Hirip3 HIRA interacting protein 3 in Rattus norvegicus

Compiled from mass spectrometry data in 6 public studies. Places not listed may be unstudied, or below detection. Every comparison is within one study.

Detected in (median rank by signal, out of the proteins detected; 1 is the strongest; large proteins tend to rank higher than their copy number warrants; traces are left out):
- neurointermediate lobe of pituitary — #5000 of 7800 (1 study)
- heart — #4700 of 6700 (1 study)
- INS-1E cells — #6000 of 10000 (1 study)

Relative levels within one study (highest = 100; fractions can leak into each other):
- fractions of INS-1E cells: membranes 100, nucleus 37, whole 35, cytoplasm 30

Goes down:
- rat INS-1E insulinoma cells | thapsigargin 200 nM (16 h) vs untreated | 1.6-fold (n=2)
- rat INS-1E insulinoma cells | thapsigargin 200 nM (24 h) vs untreated | 1.6-fold (n=2)

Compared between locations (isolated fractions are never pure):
- Rattus norvegicus INS-1E cells | membrane fraction vs total lysate | 2.3-fold higher (n=3)

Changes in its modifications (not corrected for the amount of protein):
- S43 phosphorylation (E9PSX7): differentiated rat L6 myotubes | DNP vs untreated | 2.9-fold lower (n=4)
- S43 phosphorylation (E9PSX7): differentiated rat L6 myotubes | aripiprazole vs untreated | 2.2-fold lower (n=4)
- S43 phosphorylation (E9PSX7): differentiated rat L6 myotubes | hyperosmotic stress vs untreated | 1.6-fold lower (n=3)
- S81 phosphorylation (E9PSX7): rat cardiac cells in an in vitro model of myocardial hypertrophy and fibrosis | myocardial hypertrophy and fibrosis model vs control | 1.8-fold lower (n=3)
- T82 phosphorylation (E9PSX7): rat cardiac cells in an in vitro model of myocardial hypertrophy and fibrosis | myocardial hypertrophy and fibrosis model vs control | 1.8-fold lower (n=3)